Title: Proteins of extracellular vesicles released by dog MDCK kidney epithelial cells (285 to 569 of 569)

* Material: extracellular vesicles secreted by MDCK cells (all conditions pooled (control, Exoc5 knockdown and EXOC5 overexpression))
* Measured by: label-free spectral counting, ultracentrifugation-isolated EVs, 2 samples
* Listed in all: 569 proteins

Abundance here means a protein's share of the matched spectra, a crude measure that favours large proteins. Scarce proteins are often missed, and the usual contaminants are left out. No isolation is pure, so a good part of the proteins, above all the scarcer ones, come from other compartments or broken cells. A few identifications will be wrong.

gene	accession	name	abundance (%)
ATP8B1	A0A8C0RZS9	Phospholipid-transporting ATPase	0.073
RACK1	A0A8C0N4R3	Small ribosomal subunit protein RACK1	0.073
MYO1E	A0A8C0N2D5	Myosin IE	0.072
LOC102155863	A0A8I3MHI7	Nucleoside diphosphate kinase	0.072
A0A8C0YVG8	A0A8C0YVG8	Coronin	0.072
CD9	A0A8C0TCZ9	Tetraspanin	0.072
PFKL	A0A8C0SN90	ATP-dependent 6-phosphofructokinase	0.07
ITGA3	A0A8C0S8I9	Integrin subunit alpha 3	0.07
CPM	A0A8I3S2E0	Carboxypeptidase M	0.07
LAMB1	A0A8C0PGS7	Laminin subunit beta-1	0.07
FHL2	A0A8C0PHY3	Four and a half LIM domains 2	0.069
A0A8C0N036	A0A8C0N036	NAD(P)H dehydrogenase [quinone] 1	0.069
TSG101	A0A8C0TMJ4	Tumor susceptibility 101	0.069
BSG	A0A8P0PQH6	Basigin	0.069
CLDN2	Q95KM6	Claudin-2	0.069
TMC5	A0A8C0Q0G1	Transmembrane channel-like protein	0.069
RAB5B	A0A8I3RUF5	small monomeric GTPase	0.067
LOC119876513	A0A8C0SV37	T-complex protein 1 subunit eta	0.067
A0A8C0M9I3	A0A8C0M9I3	Cysteine-rich and transmembrane domain-containing protein 1	0.067
TPRN	A0A8C0MAY9	Anaphase-promoting complex subunit 2	0.067
PAPSS2	A0A8P0T059	3'-phosphoadenosine 5'-phosphosulfate synthase 2	0.066
CORO1C	A0A8C0PIM3	Coronin	0.066
GIPC1	A0A8P0PH45	GIPC PDZ domain containing family member 1	0.066
BROX	A0A8I3SCQ3	BRO1 domain-containing protein BROX	0.066
SLC44A4	A0A8I3NPI6	Choline transporter-like protein	0.066
GNG12	A0A8C0Q8X1	Guanine nucleotide-binding protein subunit gamma	0.066
RAP2B	A0A8C0SY13	Ras-related protein Rap-2	0.066
ENTPD3	A0A8C0RIZ1	apyrase	0.066
PLXNB2	A0A8C0SRY6	Plexin-B2	0.064
ERBB2	O18735	Receptor tyrosine-protein kinase erbB-2	0.064
INF2	A0A8P0SM50	Inverted formin-2	0.064
RHOB	A0A8I3P075	Ras homolog family member B	0.064
DNAJA1	A0A8I3P0A2	DnaJ homolog subfamily A member 1	0.063
PRKAR2A	A0A8I3Q628	cAMP-dependent protein kinase type II-alpha regulatory subunit	0.063
GDI1	O97555	Rab GDP dissociation inhibitor alpha	0.063
HNRNPU	A0A8C0Q5X6	Heterogeneous nuclear ribonucleoprotein U	0.063
PSMA3	A0A8P0SVI3	Proteasome subunit alpha type-3	0.061
A0A8C0N3K8	A0A8C0N3K8	RNA-binding S4 domain-containing protein	0.061
SLC5A6	A0A8C0S0C8	Sodium-dependent multivitamin transporter	0.061
A0A8C0T1V9	A0A8C0T1V9	FERM, ARHGEF and pleckstrin domain-containing protein 1	0.06
ARL3	A0A8I3PXS5	ADP-ribosylation factor-like protein 3	0.06
CAB39	A0A8I3P922	Calcium binding protein 39	0.06
CAPNS1	A0A8I3MEZ7	Calpain small subunit 1	0.06
CD63	A0A8C0RX07	CD63 antigen	0.06
A0A8C0QJS6	A0A8C0QJS6	Galectin	0.06
CTNNB1	B6V8E6	Catenin beta-1	0.06
A0A8C0TT41	A0A8C0TT41	Drebrin-like protein	0.06
CAST	A0A8C0N720	Calpastatin	0.06
CD59	A0A8I3PTW0	MAC-inhibitory protein	0.058
COBLL1	A0A8I3NXH5	Cordon-bleu WH2 repeat protein like 1	0.058
VPS35	A0A8C0NC57	Vacuolar protein sorting-associated protein 35	0.058
ANXA3	A0A8C0NQP9	Annexin	0.058
CAPZA2	A0M8V0	F-actin-capping protein subunit alpha-2	0.057
PRKACA	Q8MJ44	cAMP-dependent protein kinase catalytic subunit alpha	0.057
CGN	A7YH32	Cingulin	0.057
MAL2	A0A8C0YSX1	Mal, T cell differentiation protein 2	0.057
MACF1	A0A8C0TGK1	Actin cross-linking family 7	0.057
LGALS9	A0A8C0T666	Galectin	0.057
GPRC5C	A0A8I3P6P6	G protein-coupled receptor class C group 5 member C	0.057
ATP1B1	P06583	Sodium/potassium-transporting ATPase subunit beta-1	0.057
LYN	A0A8P0T8A1	Tyrosine-protein kinase	0.055
ACO1	A0A8C0QAV1	Cytoplasmic aconitate hydratase	0.055
LOC607207	A0A8C0Q8R9	Myosin light chain 12A	0.055
LOC119878065	A0A8C0SCB1	Proteolipid protein 2	0.055
PSAT1	A0A8I3RUC9	Phosphoserine aminotransferase	0.055
TTLL12	A0A8I3S0J8	Tubulin tyrosine ligase like 12	0.055
LOC119881680	A0A8C0P5A0	Heterogeneous nuclear ribonucleoprotein A3	0.054
RRAS	A0A8P0SY77	RAS related	0.054
PSMA5	A0A8C0NHD1	Proteasome subunit alpha type	0.054
TMPRSS4	A0A8I3MUV3	Transmembrane protease serine 4	0.054
HNRNPH1	A0A8C0MIY8	Heteroous nuclear ribonucleoprotein H1	0.054
LIN7C	A0A8I3NTY4	Protein lin-7 homolog	0.054
NDRG1	A0A8P0NYY3	N-myc downstream regulated 1	0.054
EFR3A	A0A8C0NLB6	Protein EFR3 homolog A	0.054
PPP1R18	A0A8P0S6F7	Protein phosphatase 1 regulatory subunit 18	0.054
PDCD10	A0A8C0S1G8	Programmed cell death protein 10	0.054
VNN1	Q9TSX8	Pantetheinase	0.052
A0A8C0N1X1	A0A8C0N1X1	Laminin subunit alpha-5	0.052
HTRA1	A0A8C0RQ32	Serine protease HTRA1	0.052
PAFAH1B3	A0A8C0QF48	Platelet-activating factor acetylhydrolase IB subunit alpha1	0.052
WARS1	A0A8C0MJL8	Tryptophan--tRNA ligase, cytoplasmic	0.052
F11R	A0A8I3Q8L7	Junctional adhesion molecule A	0.052
YES1	Q28923	Tyrosine-protein kinase Yes	0.052
CLTA	A0A8C0SKM9	Clathrin light chain	0.052
MAP4K4	A0A8C0P0X8	non-specific serine/threonine protein kinase	0.052
NAPA	A0A8C0MUQ6	NSF attachment protein alpha	0.052
RAP1B	A0A8C0TI46	small monomeric GTPase	0.052
RPL18	D0VWQ3	Large ribosomal subunit protein eL18	0.052
A0A8I3RZB1	A0A8I3RZB1	Aldo-keto reductase family 1 member A1	0.051
PLSCR1	A0A8P0P533	Phospholipid scramblase 1	0.051
SEPTIN8	A0A8P0T842	Septin 8	0.051
CNDP2	A0A8C0LZG9	Cytosolic non-specific dipeptidase	0.051
CAND1	A0A8C0MTL5	Cullin associated and neddylation dissociated 1	0.051
LOC119864697	A0A8P0NP79	60S ribosomal protein L18a	0.051
M6PR	A0A8C0T8F2	Cation-dependent mannose-6-phosphate receptor	0.051
H1-2	A0A8I3PV53	H1.2 linker histone, cluster member	0.051
CLDN4	A0A8C0N7E5	Claudin-4	0.049
SH3BP4	A0A8C0NW22	SH3 domain-binding protein 4	0.049
STIP1	A0A8C0SPC5	Stress-induced-phosphoprotein 1	0.048
SELENBP1	A0A8C0SJE9	Methanethiol oxidase	0.048
A0A8C0Z2G0	A0A8C0Z2G0	Carbonyl reductase (NADPH)	0.048
SND1	A0A8P0S7M3	Staphylococcal nuclease domain-containing protein	0.048
SLC3A2	A0A8C0MLF6	Solute carrier family 3 member 2	0.048
RPL7	A0A8P0SDE9	Large ribosomal subunit protein uL30	0.048
RPL19	D0VWQ5	Large ribosomal subunit protein eL19	0.048
RPL3	A0A8C0Q751	Large ribosomal subunit protein uL3	0.048
CD99	A0A8P0TIH3	CD99 molecule (Xg blood group)	0.046
CD2AP	A0A8P0N565	CD2-associated protein	0.046
RPS3	E2RH47	Small ribosomal subunit protein uS3	0.046
OSBPL3	A0A8I3NA48	Oxysterol-binding protein	0.046
TNKS1BP1	A0A8P0NAH8	Tankyrase 1 binding protein 1	0.046
KPNB1	A0A8C0Q8I4	Importin subunit beta-1	0.046
TUBB4B	A0A8C0MG20	Tubulin beta chain	0.046
PIP4K2A	A0A8C0NSL6	Phosphatidylinositol 5-phosphate 4-kinase type-2 alpha	0.046
C25H2orf72	A0A8P0PHB5	Chromosome 2 open reading frame 72	0.046
FABP3	A0A8C0P6B4	Fatty acid binding protein 3	0.046
CIB1	A0A8P0PFJ2	Calcium and integrin-binding protein 1	0.046
A0A8C0Q9Q5	A0A8C0Q9Q5	Uncharacterized protein	0.045
NAP1L4	A0A8C0QBM9	Nucleosome assembly protein 1 like 4	0.045
GLOD4	A0A8C0RVV2	Glyoxalase domain-containing protein 4	0.045
RPS9	A0A8C0M2M9	Small ribosomal subunit protein uS4	0.045
H1-4	A0A8C0TUV9	H1.4 linker histone, cluster member	0.045
RTN4	A0A8C0PRS7	Reticulon	0.045
SPP1	A0A8C0PHC3	Secreted phosphoprotein 1	0.045
ESD	A0A8C0P9F0	S-formylglutathione hydrolase	0.043
TENM4	A0A8C0S9E6	Teneurin-4	0.043
CRYAB	A0A8C0Q8G4	Alpha-crystallin B chain	0.043
A0A8C0RIC6	A0A8C0RIC6	Aspartyl aminopeptidase	0.043
SNX6	A0A8I3MPY5	Sorting nexin	0.043
CCN1	A0A8C0NHR9	CCN family member 1	0.043
ZNRF2	A0A8P0T7H8	E3 ubiquitin-protein ligase ZNRF2	0.043
COL5A2	A0A8C0N620	Collagen type V alpha 2 chain	0.043
LOC608750	A0A8C0MXC7	Large ribosomal subunit protein uL18	0.043
SULT1A1	Q29476	Sulfotransferase 1A1	0.042
ARF3	A0A8C0TTX2	ARF GTPase 3	0.042
A0A8I3N6N7	A0A8I3N6N7	V-type proton ATPase subunit G	0.042
HSPA5	A0A8C0MIT4	Endoplasmic reticulum chaperone BIP	0.042
ENPEP	A0A8C0P9A0	Aminopeptidase	0.042
FLOT2	A0A8P0NJZ9	Flotillin	0.042
MTPN	Q863Z4	Myotrophin	0.04
A0A8C0RIE5	A0A8C0RIE5	Prostaglandin E synthase 3	0.04
NPEPPS	A0A8C0M3C8	Aminopeptidase	0.04
SNCG	A0A8C0LYY3	Gamma-synuclein	0.04
PLS1	A0A8C0QPI6	Plastin 1	0.04
TBCD	A0A8C0NW79	Tubulin-specific chaperone D	0.04
LMNA	A0A8C0TCD0	Prelamin-A/C	0.04
MAPK1	A0A8C0PFT9	Mitogen-activated protein kinase	0.04
RPS18	Q5TJE9	Small ribosomal subunit protein uS13	0.04
PLEKHG3	A0A8P0T076	Pleckstrin homology and RhoGEF domain containing G3	0.04
ARPC5	A0A8I3MNR2	Actin-related protein 2/3 complex subunit 5	0.039
SLC44A1	A0A8P0T1E6	Choline transporter-like protein	0.039
PCBP2	A0A8P0N9A4	Poly(rC) binding protein 2	0.039
FLOT1	A0A8I3N2F7	Flotillin	0.039
EIF4A2	A0A8I3PNE7	RNA helicase	0.039
RNPEP	A0A8C0LWF7	Aminopeptidase B	0.039
EEF1G	A0A8C0TD64	Elongation factor 1-gamma	0.039
EIF5A	A0A8C0NA08	Eukaryotic translation initiation factor 5A	0.039
A0A8C0NDP7	A0A8C0NDP7	Superoxide dismutase	0.039
LOC119881800	A0A8C0MQA8	Serine/threonine-protein phosphatase	0.039
EML2	A0A8C0QK84	EMAP like 2	0.039
SNAP23	A0A8C0RQF5	Synaptosomal-associated protein	0.039
DDT	A0A8C0PCE8	D-dopachrome decarboxylase	0.039
TJP2	Q95168	Tight junction protein 2	0.037
PSMB1	A0A8C0N5D2	Proteasome subunit beta	0.037
LOC119877610	A0A8C0RRA9	glutathione transferase	0.037
GPC1	A0A8P0PP94	Glypican-1	0.037
LOC477539	A0A8P0PD73	SEC14 like lipid binding 2	0.036
PSMC6	A0A8C0M7Z2	26S proteasome regulatory subunit 10B	0.036
QTRT1	A0A8I3S7Q4	Queuine tRNA-ribosyltransferase catalytic subunit 1	0.036
VPS28	A0A8C0TAV5	Vacuolar protein sorting-associated protein 28 homolog	0.036
SDC4	A0A8C0TU12	Syndecan 4	0.036
A0A8I3NRG2	A0A8I3NRG2	Immunoglobulin C1-set domain-containing protein	0.034
ANXA7	A0A8P0P6I7	Annexin	0.034
PALS1	E2QY99	Protein PALS1	0.034
JAK1	A0A8I3RS40	Tyrosine-protein kinase	0.034
PSEN1	Q6RH31	Presenilin-1	0.034
CRACD	A0A8C0SWT6	Bifunctional phosphoribosylaminoimidazole carboxylase/phosphoribosylaminoimidazole succinocarboxamide synthetase	0.034
LOC119878551	A0A8C0SQ70	Kunitz-type protease inhibitor 2	0.034
FLT1	A0A8C0NYS8	Vascular endothelial growth factor receptor 1	0.034
RPL8	A0A8C0MCJ3	Large ribosomal subunit protein uL2	0.033
LOC119876468	A0A8C0NM95	Obg-like ATPase 1	0.033
PPP2R1B	A0A8I3MIK6	Protein phosphatase 2 scaffold subunit Abeta	0.033
RPS13	A0A8C0TDT4	Small ribosomal subunit protein uS15	0.033
TACSTD2	A0A8I3MTE4	Tumor-associated calcium signal transducer 2	0.033
GFUS	A0A8I3NTS0	GDP-L-fucose synthase	0.033
CDC42BPB	A0A8C0S663	Serine/threonine-protein kinase MRCK beta	0.033
PPP2R2A	A0A8I3RXQ1	Serine/threonine-protein phosphatase 2A 55 kDa regulatory subunit B	0.033
LASP1	A0A8I3RXT2	LIM and SH3 domain protein 1	0.033
SHMT1	A0A8P0NUV5	Serine hydroxymethyltransferase	0.033
SERINC5	A0A8C0Q3V3	Serine incorporator 5	0.033
SNX9	A0A8C0Z2D9	Sorting nexin-9	0.033
TMEM30A	A0A8P0N5R8	Cell cycle control protein	0.033
ANKFY1	A0A8I3MZ60	Rabankyrin-5	0.033
USP5	A0A8C0P3K1	Ubiquitin carboxyl-terminal hydrolase	0.033
MACC1	A0A8C0QB89	Metastasis-associated in colon cancer protein 1	0.033
CCT5	A0A8C0TIJ9	T-complex protein 1 subunit epsilon	0.033
PBDC1	A0A8P0PHI9	Polysaccharide biosynthesis domain containing 1	0.031
UBE2L6	A0A8P0T0M8	E2 ubiquitin-conjugating enzyme	0.031
ADAMTS1	A0A8P0SDQ1	ADAM metallopeptidase with thrombospondin type 1 motif 1	0.031
SEPTIN9	A0A8C0Q2H4	Septin 9	0.031
ATP6V1A	A0A8C0TRZ4	V-type proton ATPase catalytic subunit A	0.031
HNRNPA2B1	A0A8C0QGK5	Heterogeneous nuclear ribonucleoproteins A2/B1	0.031
GNPDA1	A0A8C0M750	Glucosamine-6-phosphate isomerase	0.03
PARK7	A0A8C0MWN2	Parkinson disease protein 7 homolog	0.03
ACTBL2	A0A8C0PT64	Actin beta like 2	0.03
MX1	Q9N0Y3	Interferon-induced GTP-binding protein Mx1	0.03
KIF3C	A0A8C0M8A8	Kinesin-like protein	0.03
CLDN1	A0A8C0T9W5	Claudin	0.03
GPC4	A0A8C0TLM2	Glypican 4	0.03
LTBP1	A0A8P0SBA8	Latent-transforming growth factor beta-binding protein 1	0.03
GLG1	A0A8C0MBA2	Golgi apparatus protein 1	0.03
ARHGAP27	A0A8I3MYE5	Rho GTPase activating protein 27	0.028
RPS25	A0A8C0TC47	40S ribosomal protein S25	0.028
EIF2S3	A0A8I3Q3Z7	Eukaryotic translation initiation factor 2 subunit 3	0.028
NRAS	A0A8C0S2X6	small monomeric GTPase	0.028
ADAM9	A0A8C0N948	ADAM metallopeptidase domain 9	0.027
ACTR1A	P61162	Alpha-centractin	0.027
EIF5B	A0A8C0RPE7	Eukaryotic translation initiation factor 5B	0.027
ARHGAP17	A0A8C0RWE0	Rho GTPase-activating protein 17	0.027
ANXA8L1	A0A8I3NIC6	Annexin	0.027
SLC12A2	A0A8I3NAD4	Solute carrier family 12 member 2	0.027
G6PD	A0A8I3Q7C5	Glucose-6-phosphate 1-dehydrogenase	0.027
PRKCI	A0A8P0NG95	Protein kinase C iota type	0.027
OSBP	A0A8P0NA56	Oxysterol-binding protein	0.025
VPS29	A0A8P0TSD4	Vacuolar protein sorting-associated protein 29	0.025
CYS1	A0A8P0PGC7	Cystin 1	0.025
ANO6	A0A8C0PIR2	Anoctamin	0.025
A0A8I3RWH6	A0A8I3RWH6	Thyroglobulin	0.025
PDZK1	A0A8I3NDR2	Na(+)/H(+) exchange regulatory cofactor NHE-RF3	0.025
CHMP6	A0A8C0PSH3	Charged multivesicular body protein 6	0.025
A0A8C0N3R9	A0A8C0N3R9	Thioredoxin	0.025
TWF1	A0A8C0NRK2	Twinfilin-1	0.025
PTGR1	A0A8C0MR59	Prostaglandin reductase 1	0.025
NCKAP1	A0A8I3NZ88	Nck-associated protein 1	0.024
ZYX	A0A8C0Q2X9	Zyxin	0.024
TBC1D4	A0A8C0MST8	TBC1 domain family member 4	0.024
TULP3	A0A8C0PHH4	Tubby-like protein	0.024
PDLIM1	A0A8C0TGW4	PDZ and LIM domain 1	0.024
SMC3	A0A8C0Z246	Structural maintenance of chromosomes protein	0.024
CPNE3	A0A8C0TKP7	Copine-3	0.024
MAPRE1	A0A8C0RUM3	Microtubule-associated protein RP/EB family member 1	0.024
CTH	A0A8I3NI47	Cystathionine gamma-lyase	0.024
ADSL	A0A8I3P3A3	Adenylosuccinate lyase	0.024
MVB12B	A0A8C0T642	Multivesicular body subunit 12B	0.024
SLC44A2	A0A8P0PBM1	Choline transporter-like protein 2	0.024
VPS37B	A0A8P0TN27	VPS37 C-terminal domain-containing protein	0.024
FKBP4	E2QWF5	peptidylprolyl isomerase	0.024
A0A8C0SM27	A0A8C0SM27	ribose-5-phosphate isomerase	0.024
BASP1	A0A8C0YYN1	Brain abundant membrane attached signal protein 1	0.022
CFL2	A0A8C0SPD2	Cofilin 2	0.022
PRC1	A0A8C0PUG0	Protein regulator of cytokinesis 1	0.022
DLA-DRB1	A0A140KFN9	MHC class II antigen beta chain	0.022
COPB1	A0A8C0T686	Coatomer subunit beta	0.022
LRATD2	A0A8C0MTJ1	LRAT domain containing 2	0.022
C1R	A0A8I3PJQ7	Complement C1r subcomponent	0.022
RPS16	A0A8C0SJ93	Small ribosomal subunit protein uS9	0.022
CD302	A0A8C0N6J1	Lymphocyte antigen 75	0.022
LAMB3	A0A8C0SZC7	Laminin subunit beta-3	0.022
RTN3	A0A8P0NGQ3	Reticulon	0.022
TNFAIP2	A0A8C0LYF7	Tumor necrosis factor alpha-induced protein 2	0.021
HSPB1	P42929	Heat shock protein beta-1	0.021
DERA	A0A8C0TH29	Deoxyribose-phosphate aldolase	0.021
ITPRID2	A0A8C0TE66	ITPR interacting domain containing 2	0.021
CSDE1	A0A8C0S5A5	Cold shock domain-containing protein E1	0.021
PARD6B	A0A8C0PCJ7	Par-6 family cell polarity regulator beta	0.021
PPP1CC	Q8MJ46	Serine/threonine-protein phosphatase PP1-gamma catalytic subunit	0.021
ARFGEF1	A0A8C0N3I1	ADP ribosylation factor guanine nucleotide exchange factor 1	0.021
PRPS2	A0A8C0N0N4	ribose-phosphate diphosphokinase	0.021
TALDO1	A0A8P0NYK0	Transaldolase	0.019
CYFIP1	A0A8I3NVZ2	Cytoplasmic FMR1-interacting protein	0.019
KIF5B	A0A8C0NXA2	Kinesin-like protein	0.019
VTA1	A0A8C0PW95	Vacuolar protein sorting-associated protein VTA1 homolog	0.019
SYNE1	A0A8C0SWQ7	Nesprin-1	0.019
RPL12	E2RR58	Large ribosomal subunit protein uL11	0.019
PLCD1	A0A8C0MRX5	Phosphoinositide phospholipase C	0.019
CASP7	A0A8I3S7L3	Caspase-3	0.018
IGSF8	A0A8P0PAG0	Immunoglobulin superfamily member 8	0.018
TNS1	A0A8P0P322	Tensin 1	0.018
A0A8C0QB01	A0A8C0QB01	VPS37 C-terminal domain-containing protein	0.018
PACSIN3	A0A8C0PLA9	Protein kinase C and casein kinase substrate in neurons 3	0.018
A0A8C0NTQ0	A0A8C0NTQ0	Cystathionine beta-synthase	0.018
LOC476006	A0A8C0S631	Glutathione S-transferase P	0.018
A0A8C0TVQ5	A0A8C0TVQ5	Insulin-like growth factor 2 mRNA-binding protein 2	0.018
PTPN14	A0A8C0M9B7	protein-tyrosine-phosphatase	0.018
CRYBG1	A0A8P0TEL0	Crystallin beta-gamma domain containing 1	0.018